**WW domain-containing oxidoreductase (WWOX), Homo sapiens [Q9NZC7]**

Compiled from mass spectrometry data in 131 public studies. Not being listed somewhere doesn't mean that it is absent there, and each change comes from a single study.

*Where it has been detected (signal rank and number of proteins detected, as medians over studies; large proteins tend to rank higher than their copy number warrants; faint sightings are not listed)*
- perirhinal cortex — #1100 of 4900 (1 study)
- colorectal cancer organoids — #2200 of 6400 (1 study)
- adrenal gland — #2200 of 6300 (1 study)
- skin tumor — #2600 of 6500 (1 study)
- CA1 region of hippocampus — #2500 of 5300 (1 study)
- iPSC-derived retinal pigment epithelium — #3000 of 7600 (1 study)
- brain — #2800 of 6300 (1 study)
- Ewing sarcoma cells — #3000 of 7300 (1 study)
- pancreatic islets — #3100 of 6900 (1 study)
- Merkel cell carcinoma xenograft tumor (Homo sapiens with Mus musculus) — #4000 of 11000 (1 study)
- BT-20 cells — #3400 of 8100 (1 study)
- hepatocytes — #2900 of 5200 (2 studies, 2700 to 3200)
- exocrine pancreas — #3500 of 6700 (1 study)
- MDA-MB-468 cells — #4000 of 8800 (2 studies, 3900 to 4000)
- hESC-derived organoids — #3600 of 7200 (1 study)
- Jurkat cells — #3700 of 7600 (4 studies, 3300 to 4500)
- mammary xenograft tumor (Homo sapiens with Mus musculus) — #3900 of 8100 (1 study)
- glioblastoma cells — #3900 of 7200 (1 study)
- cortical organoids — #3200 of 4900 (2 studies, 3000 to 3400)
- LNCaP AI cells — #3800 of 6700 (1 study)
- iPSC-derived dopaminergic neurons — #4300 of 8800 (1 study)
- hippocampus — #3400 of 5300 (1 study)
- anterior lens capsule — #3500 of 5500 (1 study)
- A549 cells (Homo sapiens with Influenza A virus) — #4500 of 8800 (2 studies, 2900 to 6000)
- TT cells — #4300 of 8100 (1 study)
- prefrontal cortex — #4500 of 8500 (1 study)
- iPSC-derived cardiomyocytes — #5100 of 11000 (1 study)
- kidney tubulointerstitium — #4000 of 6800 (1 study)
- NCI-H660 cells — #4800 of 9500 (1 study)
- MCF-7 cells — #4400 of 7800 (9 studies, middle half 3800 to 5100)
- embryonic stem cells — #5000 of 9300 (2 studies, 4700 to 5200)
- cancer-associated fibroblasts — #4200 of 6400 (1 study)
- patient-derived tumoroids — #4200 of 6600 (1 study)
- CD4+ T cells — #4600 of 7700 (1 study)
- embryoid bodies — #5000 of 9000 (1 study)
- SW620 cells — #4400 of 7000 (2 studies, 4100 to 4700)
- iPSC-derived neural cells — #4800 of 8300 (1 study)
- Huh7 cells — #4900 of 8700 (4 studies, 4100 to 6100)
- cerebral organoids — #4700 of 7800 (1 study)
- pancreatic cancer cells — #4200 of 6300 (1 study)
- kidney cortex — #4200 of 6200 (1 study)
- kidney — #4400 of 6400 (1 study)
- D283 Med cells — #5300 of 9600 (1 study)
- A673 cells — #4400 of 6300 (1 study)
- white matter — #4700 of 6900 (1 study)
- Huh7 cells (Homo sapiens with Severe acute respiratory syndrome coronavirus 2) — #5000 of 7600 (1 study)
- HEK293 cells — #5300 of 8500 (10 studies, middle half 4200 to 5900)
- articular chondrocytes — #4900 of 7200 (1 study)
- Flp-In T-REx 293 cells — #5200 of 8300 (1 study)
- SH-SY5Y cells — #5600 of 9500 (2 studies, 5400 to 5900)
- induced pluripotent stem cells — #5400 of 8800 (2 studies, 5400 to 5500)
- retinal pigment epithelium — #4900 of 7100 (1 study)
- A549 cells — #5200 of 7700 (4 studies, 3900 to 5700)
- HepG2 cells — #5400 of 8200 (3 studies, 1600 to 5500)
- T-REx-293 cells — #5700 of 8900 (1 study)
- 293T cells — #5200 of 7600 (1 study)
- medulloblastoma — #5500 of 8200 (1 study)
- pancreatic tumor — #5300 of 7600 (1 study)
- LS1034 cells — #5400 of 7900 (1 study)
- medulloblastoma tumor — #5500 of 8300 (1 study)
- 293T cells (Homo sapiens with Severe acute respiratory syndrome coronavirus 2) — #5300 of 7600 (1 study)
- HEK293T cells — #5700 of 8500 (4 studies, 4800 to 6900)
- foreskin fibroblasts — #5900 of 9000 (1 study)
- mobilized peripheral blood CD34+ cells — #5700 of 8300 (1 study)
- U2OS cells — #6000 of 8700 (1 study)
- SW1463 cells — #6000 of 8600 (1 study)

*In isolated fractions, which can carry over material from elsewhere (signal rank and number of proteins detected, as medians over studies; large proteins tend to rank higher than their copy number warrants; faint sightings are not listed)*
- A549 cells, early endosomes (Homo sapiens with Influenza A virus) — #2100 of 7400 (1 study)

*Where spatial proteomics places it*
- golgi apparatus — HEK293 cells, SGBS adipocytes
- nuclear outer membrane-endoplasmic reticulum membrane network — HEK293 cells
- Golgi apparatus, including endosome and lysosome — HCC827 cells
- plasma membrane (UniProt gives cytoplasm and nucleus) — A549 cells

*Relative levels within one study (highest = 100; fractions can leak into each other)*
- breast cancer cell lines 100, biliary tract cancer cell lines 93, bone cancer cell lines 92, central nervous system cancer cell lines 84, down to pleura cancer cell lines 33
- MCF7 cells 100, LCC2 cells 67, HCC1937 cells 67, SK-BR-3 cells 65, down to BT-549 cells 44
- MCF7 cells 100, BT-20 cells 65, SUM149PT cells 52, T47D cells 43, down to MDA-MB-157 cells 26
- MDA-MB-468 cells 100, HCC1937 cells 97, HCC2157 cells 75, HCC1599 cells 66, down to SUM185PE cells 42
- hepatocytes 100, hepatic stellate cells 10, liver sinusoidal endothelial cells 4
- COG-LL-394h cells 100, MOLT-13 cells 89, A3 cells 89, PEER cells 85, down to KOPN-8 cells 41
- TT cells 100, COR-L24 cells 38, KYSE-270 cells 20
- Jurkat cells 100, HEK293T cells 49, CAL-33 cells 31, SK-N-AS cells 16
- adipocytes 100, white adipose tissue 57, stromal vascular fraction 37
- MCF7 cells 100, Jurkat cells 43, NCI-H1975 cells 23, NCI-H2030 cells 20, down to K562 cells 18

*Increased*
- day 25 vs day 0 of differentiation [human cerebral organoids derived from stem cells]: 1.6x (n=4)
- gefitinib-resistant HCC827/GR vs parental HCC827 [human HCC827 lung adenocarcinoma cells]: 1.7x (n=3)
- doxycycline-induced SPG7 E409Q vs uninduced (DMSO) [human HEK cells with inducible His-tagged SPG7]: 1.9x (n=5)
- MG132 vs DMSO in cysteine-free medium [human HEK293T cells]: quantified only in MG132 cys-free (n=4)
- Inflachromene (5 days) vs untreated [proliferative early-passage human IMR90 lung fibroblasts]: quantified only in Inflachromene (n=3)
- induced hepatocytes vs iPSCs, both control [induced hepatocytes differentiated from human iPSCs in culture vs human induced pluripotent stem cells]: 2.2x (n=5)
- day 2 vs day 0 of neuronal differentiation [H9 human embryonic stem cells differentiating into induced neurons by NGN2 induction]: 1.5x (n=2)
- day 4 vs day 0 of neuronal differentiation [H9 human embryonic stem cells differentiating into induced neurons by NGN2 induction]: 1.7x (n=2)
- day 6 vs day 0 of neuronal differentiation [H9 human embryonic stem cells differentiating into induced neurons by NGN2 induction]: 1.8x (n=2)
- day 8 vs day 0 of neuronal differentiation [H9 human embryonic stem cells differentiating into induced neurons by NGN2 induction]: 2.1x (n=2); this study has 2 more such comparisons
- ATG12 knockout vs wild type [human H9 embryonic stem cell-derived induced neurons at day 20 of differentiation]: 1.3x (n=4)
- iPSC 201B7 vs parental dermal fibroblasts [human induced pluripotent stem cells 201B7 vs human dermal fibroblasts HDF1388 in culture]: 1.7x (n=3)
- day 17 of differentiation vs day 0 [human induced pluripotent stem cells differentiated into keratinocytes in culture]: 1.5x (n=5)
- compound T (48 h) vs DMSO [human LNCaP cells]: 1.8x (n=3)
- STARD7 shRNA knockdown vs control shRNA [human MCF7 breast cancer cells]: 1.7x (n=3)
- DOT1L inhibitor plus EZH2 inhibitor vs DMSO [human OCI-Ly18 diffuse large B cell lymphoma cells]: 1.8x (n=4)
- compound T (48 h) vs DMSO [human PC3 cells]: 1.6x (n=3)
- day 3 vs day 0 of neuronal induction, 2D culture [human ReNcell neural stem cells differentiated into neurons]: 2.1x (n=2)
- day 8 vs day 0 of neuronal induction, 2D culture [human ReNcell neural stem cells differentiated into neurons]: 2.2x (n=2)
- day 18 vs day 0 of neuronal induction, 2D culture [human ReNcell neural stem cells differentiated into neurons]: 2.6x (n=2)
- day 18 vs day 0 of neuronal induction, 3D culture [human ReNcell neural stem cells differentiated into neurons]: 1.6x (n=2)
- DOT1L inhibitor plus EZH2 inhibitor vs DMSO [human SU-DHL-6 diffuse large B cell lymphoma cells]: 1.8x (n=4)
- 2% DMSO vs N2B27 medium without DMSO [human naive pluripotent stem cells differentiated in 2D culture toward trophectoderm]: 1.7x
- temozolomide for 3 days vs untreated [human U251 glioblastoma cells under continuous temozolomide treatment]: 1.5x (n=5)
- temozolomide for 6 days vs untreated [human U251 glioblastoma cells under continuous temozolomide treatment]: 1.7x (n=5)

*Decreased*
- DZNep vs vehicle, SARS-CoV-2 infected [human A549-ACE2 cells]: quantified only in SARS-CoV-2 vehicle (n=4)
- 3D culture vs 2D adherent culture, control shGFP cells [human A673 Ewing sarcoma cells]: 1.4x (n=3)
- 5 µM FRB56 vs untreated [patient-derived GNS166 glioma stem cells cultured as adherent neural stem cell cultures]: 1.6x (n=4)
- COX6B1 knockout vs wild type [human HEK293 cells]: 1.7x (n=3)
- MLN4924 (2 µM, 24 h) vs DMSO [human HEK293T cells]: 1.7x (n=3)
- Ngn2-induced neurons (18 days) vs hiPSCs [human hiPSC-derived Ngn2-induced neurons vs human hiPSCs]: 29x (n=2)
- day 1 vs day 0 of neuronal differentiation [H9 human embryonic stem cells differentiating into induced neurons by NGN2 induction]: 1.3x (n=2)
- day 60 vs day 5 of maturation, wild type [human iPSC-derived cardiomyocytes]: quantified only in WT day 5 (n=3)
- co-culture with neural progenitor cells vs spheroids alone [human MCF-7 breast cancer cells FACS-sorted from 3D spheroids]: 1.8x (n=4)
- long-term estrogen-deprived (LTED) vs parental, both serum-starved and unstimulated [human MCF7 breast cancer cells]: 1.7x (n=3)
- long-term estrogen-deprived (LTED) cells in their own estrogen-free medium vs parental cells in normal medium [human MCF7 breast cancer cells]: 1.8x (n=3)
- long-term estrogen deprivation vs parental regular medium [human MCF7 breast cancer cells]: 1.7x (n=3)
- 48 h after enzymatic dissociation vs undissociated monolayer [human induced pluripotent stem cell-derived retinal pigment epithelium monolayers]: 1.5x (n=3)

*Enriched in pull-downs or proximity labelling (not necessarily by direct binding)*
- BirA*-TLK2 pull-down vs BirA* alone [streptavidin pull-downs of biotinylated proteins from human AD-293 cells transiently expressing BirA* fusions, grown with biotin]: 3x (n=9)
- EIF4A2-BirA-FLAG BioID vs EGFP-BirA-FLAG BioID [human cells expressing BirA-FLAG fusion proteins, biotin-labelled proteins]: 3.2x (n=2)
- AXL-BirA* with doxycycline and biotin vs biotin only [NeutrAvidin pull-downs from human H1299 cells carrying doxycycline-inducible AXL-BirA*-FLAG]: quantified only in AXL BioID (n=3)
- AXL-BirA* with doxycycline and biotin vs doxycycline only [NeutrAvidin pull-downs from human H1299 cells carrying doxycycline-inducible AXL-BirA*-FLAG]: 9.3x (n=3)
- AXL-BirA-HA pull-down vs BirA-HA alone, both not stimulated [BioID streptavidin pull-downs from human HEK293 cells]: quantified only in AXL bait (n=3)
- AXL-BirA-HA pull-down vs BirA-HA alone, both stimulated with GAS6 [BioID streptavidin pull-downs from human HEK293 cells]: quantified only in AXL bait GAS6 (n=3)
- BirA*-FLAG-HDLBP induced (doxycycline) vs uninduced, both with biotin [streptavidin pull-downs of biotinylated proteins from human HEK293 Flp-In T-REx cells carrying BirA*-FLAG-HDLBP]: quantified only in HDLBP BioID (n=2)
- EPHB6-BirA*-FLAG pull-down vs YFP-BirA*-FLAG control [streptavidin pull-downs from human Flp-In T-REx HEK293 cells expressing BirA* fusion proteins, treated with tetracycline and biotin]: 9.7x (n=3)
- TurboID-CFTR WT pull-down vs non-transfected cells [streptavidin pull-downs of biotinylated proteins from human HEK293 cells]: quantified only in TurboID-CFTR WT (n=4)
- BirA*-LSD1 pull-down vs BirA*-NLS [streptavidin pull-downs from human HEK293T cells transiently expressing BirA* fusion proteins]: 2.8x (n=3)
- HDAC1-BirA* pull-down vs BirA*-NLS [streptavidin pull-downs from human HEK293T cells transiently expressing BirA* fusion proteins]: 5.4x (n=3)
- BirA*-CoREST1 pull-down vs BirA*-NLS [streptavidin pull-downs from human HEK293T cells transiently expressing BirA* fusion proteins]: 2.8x (n=3)
- BirA*-PHF21A pull-down vs BirA*-NLS [streptavidin pull-downs from human HEK293T cells transiently expressing BirA* fusion proteins]: 4.5x (n=3)
- TRMT112-BirA* pull-down vs BirA* alone [BioID streptavidin pull-downs from human HEK293T cells]: 2.7x (n=5)
- AIFM1-HA pull-down vs mock [anti-HA pull-downs from human HEK293T AIFM1 knockout cells]: quantified only in AIFM1-HA (n=4)
- ER-tag anti-HA IP vs control-tag IP [human HEK293T cells expressing EMC3-mScarlet epitope-tag constructs]: quantified only in ER IP (n=3)
- EPHA2-BirA*-FLAG BioID vs YFP-BirA*-FLAG control [streptavidin pull-downs from human HEK293 T-REx cells expressing BirA*-FLAG fusions, induced with tetracycline and treated with biotin]: 12x (n=3)
- split BirA* at lipid droplet-mitochondria contacts vs untransduced cells [streptavidin pull-downs from human HepG2 cells]: quantified only in split BirA* (n=4)
- BirA-KINDLIN3 vs wild type, both with biotin [streptavidin pull-downs from human NB4 promyelocytic leukemia cells differentiated with ATRA for 7 days]: quantified only in BirA-KINDLIN3 + biotin (n=3)
- BirA-KINDLIN3 vs wild type, both without added biotin [streptavidin pull-downs from human NB4 promyelocytic leukemia cells differentiated with ATRA for 7 days]: quantified only in BirA-KINDLIN3 no biotin (n=3)

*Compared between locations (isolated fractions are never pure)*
- late vs early endosomes, infected without amphotericin B [Homo sapiens A549 cells]: 2.3x lower (n=3)
- primary adipocytes vs stromal vascular fraction [Homo sapiens]: 2.7x higher (n=7)
- hepatic stellate cells vs hepatocytes [Homo sapiens]: 9x lower (n=3)
- liver sinusoidal endothelial cells vs hepatocytes [Homo sapiens]: 23x lower (n=3)